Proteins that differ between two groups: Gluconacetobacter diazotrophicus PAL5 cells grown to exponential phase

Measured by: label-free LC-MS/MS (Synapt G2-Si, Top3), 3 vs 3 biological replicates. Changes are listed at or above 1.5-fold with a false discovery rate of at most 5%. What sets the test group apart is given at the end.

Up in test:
FeS assembly protein SufB (GDI3059) [A9HRY9]: 5.8-fold; L-idonate 5-dehydrogenase (idnD) [A9HDU6]: 5.6-fold; Acireductone dioxygenase (mtnD) [A9H8G4]: 4.3-fold; Phosphomethylpyrimidine synthase (thiC) [A9H8N9]: 4-fold; Chaperonin GroEL 2 (groEL2) [A9HPH6]: 4-fold; FeS assembly protein SufC (sufC) [A9HRY6]: 3.1-fold; Prolyl 4-hydroxylase alpha subunit Fe(2+) 2OG dioxygenase domain-containing protein (GDI1412) [A9HFF6]: 3.1-fold; Putative fumarylacetoacetate (FAA) hydrolase protein (GDI0995) [A9HCF1]: 2.4-fold; Putative FeS assembly protein SufD (sufD) [A9HRY4]: 2.3-fold; Putative steroid protein related (GDI3203) [A9H0M3]: 2.3-fold; Malate dehydrogenase (Oxaloacetate-decarboxylating) (NADP(+)) (mod1) [A9HH05]: 2.2-fold; Putative 2-nitropropane dioxygenase (GDI1910) [A9HJ45]: 2.1-fold; Beta-lactamase-like protein (GDI0948) [A9HC31]: 2-fold; Pyruvate dehydrogenase E1 component subunit beta (pdhB) [A9HJA9]: 1.9-fold; Large ribosomal subunit protein uL15 (rplO) [A9H3K5]: 1.8-fold; Riboflavin synthase alpha chain (ribE) [A9HDG0]: 1.8-fold; Putative rod shape-determining protein mreB (mreB) [A9HM98]: 1.8-fold; Adenylyl-sulfate kinase (cysC) [A9H0W3]: 1.8-fold; Riboflavin biosynthesis protein RibD (ribD) [A9HDG2]: 1.8-fold; Putative 3-oxoacyl-[acyl-carrier-protein] reductase (GDI0231) [A9H2M9]: 1.7-fold; Dihydrolipoyl dehydrogenase (lpdA) [A9HJB6]: 1.7-fold; Acetyl-coenzyme A carboxylase carboxyl transferase subunit beta (accD) [A9HE81]: 1.7-fold; Conserved protein (GDI1277) [A9HEE1]: 1.7-fold; Glycine dehydrogenase (decarboxylating) (gcvP) [A9HM48]: 1.7-fold; Luciferase-like monooxygenase (GDI3105) [A9HSA0]: 1.7-fold; 5-methyltetrahydropteroyltriglutamate--homocysteine methyltransferase (metE) [A9HNX4]: 1.7-fold; Peptide deformylase (def2) [A9HS47]: 1.7-fold; Aspartate--tRNA(Asp/Asn) ligase (aspS) [A9HLJ4]: 1.7-fold.
Glycine--tRNA ligase beta subunit (glyrs) [A9HM86]: 1.7-fold; Probable malate:quinone oxidoreductase (mqo) [A9HKZ6]: 1.7-fold; Elongation factor G (fusA) [A9HS02]: 1.7-fold; Transcription termination factor Rho (rho) [A9HE94]: 1.6-fold; Transcription termination/antitermination protein NusA (nusA) [A9HF12]: 1.6-fold; ATP synthase subunit beta (atpD) [A9H9A8]: 1.6-fold; Chemoreceptor mcpA (Methyl-accepting chemotaxis protein) (mcpA) [A9HHE0]: 1.6-fold; GTP-binding protein TypA/BipA (typA) [A9H9C1]: 1.6-fold; Glycine cleavage system aminomethyltransferase T (gcvT) [A9HM51]: 1.6-fold; Ribose-phosphate pyrophosphokinase (prs) [A9HBZ3]: 1.6-fold; ATP-dependent Clp protease proteolytic subunit (clp) [A9HRV4]: 1.6-fold; Thiazole synthase (thiG) [A9HI56]: 1.6-fold; Isocitrate dehydrogenase (NAD(+)) (GDI1991) [A9HJQ1]: 1.6-fold; Cysteine desulfurase (sufS) [A9HRY2]: 1.6-fold; D-amino acid dehydrogenase (dadA) [A9HMX8]: 1.6-fold; Methylenetetrahydrofolate reductase (metF) [A9HNY2]: 1.6-fold; 2,3,4,5-tetrahydropyridine-2,6-dicarboxylate N-succinyltransferase (dapD) [A9HKR5]: 1.6-fold; Polyribonucleotide nucleotidyltransferase (pnp) [A9HF35]: 1.6-fold; D-2-hydroxyacid dehydrogensase (GDI1197) [A9HDT4]: 1.5-fold; 1-deoxy-D-xylulose-5-phosphate synthase (dxs) [A9HIR0]: 1.5-fold; Inosine-5'-monophosphate dehydrogenase (guaB) [A9HID1]: 1.5-fold; Aconitate hydratase (acnA) [A9HEZ2]: 1.5-fold; Glucokinase (glk) [A9HI04]: 1.5-fold.

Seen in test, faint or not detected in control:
Putative type I secretion outer membrane protein, TolC (GDI1515) [A9HG75]: 3/3 replicates.

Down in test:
Putative flagellar hook-associated protein (GDI1696) [A9HHI4]: 5.6-fold; Putative tonB-dependent receptor protein (GDI3718) [A9H7M7]: 5.3-fold; Deferrochelatase/peroxidase (GDI3645) [A9H732]: 4.9-fold; Sel1 domain protein repeat-containing protein (GDI1239) [A9HE44]: 4.7-fold; Small ribosomal subunit protein uS5 (rpsE) [A9H3L2]: 3.9-fold; NHL repeat containing protein (GDI3644) [A9H730]: 3.4-fold; Putative TonB-dependent receptor (GDI3713) [A9H7L3]: 3.1-fold; Large ribosomal subunit protein uL23 (rplW) [A9H3Q8]: 3-fold.
Small ribosomal subunit protein uS3 (rpsC) [A9H3P5]: 2.4-fold; Putative tonB-dependent receptor (GDI1338) [A9HEU6]: 2.3-fold; YfdX protein (GDI1046) [A9HCT2]: 2.3-fold; Putative sulfotransferase (GDI2834) [A9HQQ2]: 2.2-fold; Gluconate 2-dehydrogenase (Acceptor) (adhB) [A9HK15]: 2.1-fold; TonB-dependent receptor (GDI3715) [A9H7L9]: 1.9-fold; Periplasmic binding protein (GDI2062) [A9HK76]: 1.9-fold; Large ribosomal subunit protein uL16 (rplP) [A9H3P2]: 1.9-fold.
Acetate kinase (ackA) [A9HGX6]: 1.8-fold; Putative TonB-dependent receptor (GDI2521) [A9HNM4]: 1.8-fold; Putative NAD dependent epimerase (GDI0259) [A9H2U3]: 1.8-fold; Putative L-asparaginase II protein (GDI1250) [A9HE73]: 1.8-fold; Surface antigen protein (GDI0777) [A9HAP4]: 1.8-fold; Small ribosomal subunit protein uS11 (rpsK) [A9H3J3]: 1.8-fold; Uncharacterized protein (GDI3113) [A9HSC1]: 1.7-fold; Succinate dehydrogenase iron-sulfur subunit (sdhB) [A9HFD5]: 1.7-fold.
Putative 2Fe-2S ferredoxin (fxdB) [A9HMI7]: 1.7-fold; 2-isopropylmalate synthase (leuA) [A9HMA2]: 1.7-fold; Endoribonuclease L-PSP (GDI0909) [A9HBS7]: 1.7-fold; Guanylate kinase (gmk) [A9HDA8]: 1.6-fold; Aldose 1-epimerase (galM) [A9HBF6]: 1.6-fold; Amidinotransferase (GDI2523) [A9HNM6]: 1.6-fold; Putative periplasmic binding proteins (GDI0354) [A9H577]: 1.6-fold; Putative ribonuclease D (rnd) [A9HKL8]: 1.6-fold.
Fe-S protein, radical SAM family (GDI0718) [A9HA97]: 1.6-fold; Molybdopterin binding domain (GDI2180) [A9HL54]: 1.6-fold; Outer membrane protein assembly factor BamD (bamD) [A9H0L0]: 1.6-fold; Cold-shock DNA-binding domain protein (GDI2048) [A9HK34]: 1.6-fold; Probable transcriptional regulatory protein GDI0798 (GDI0798) [A9HAV2]: 1.5-fold; DUF2272 domain-containing protein (GDI0739) [A9HAF1]: 1.5-fold; Conserved protein (GDI3136) [A9HSH2]: 1.5-fold; Ubiquinol oxidase subunit 2 (cyoA) [A9HK01]: 1.5-fold.
Alpha/beta hydrolase, chloride peroxidase (cpo) [A9H000]: 1.5-fold; AB hydrolase-1 domain-containing protein (GDI3618) [A9H6W8]: 1.5-fold.

The comparison: 2.5 mM CoCl2 vs untreated. The endophytic, plant growth-promoting bacterium Gluconacetobacter diazotrophicus PAL5 was grown to exponential phase with or without 2.5 mM cobalt chloride, a dose that roughly halves its growth. Whole-cell proteins were then compared by label-free mass spectrometry. Excess cobalt competes with iron and other metals in bacterial cells and can damage iron-sulfur clusters.

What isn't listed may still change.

The SufB, SufC and SufD proteins of the iron-sulfur cluster assembly machinery rise under cobalt. Heavy metals such as cobalt are known to damage these clusters, so the Suf system is commonly induced in response. A TolC-like outer membrane protein of the kind that works with metal efflux pumps was detected only in cobalt-exposed cells, while several TonB-dependent outer membrane receptors are lower.